# Xenopus tropicalis uchl5 Ubiquitin carboxyl-terminal hydrolase

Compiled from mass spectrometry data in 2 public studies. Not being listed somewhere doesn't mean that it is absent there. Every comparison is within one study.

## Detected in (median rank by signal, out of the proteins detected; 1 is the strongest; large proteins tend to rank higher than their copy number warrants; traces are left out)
- embryo | no. 460 of 1900 (1 study)
- toe tip | no. 1100 of 2300 (1 study)
- back skin | no. 1200 of 2100 (1 study)
- toe tip with claw | no. 1200 of 2100 (1 study)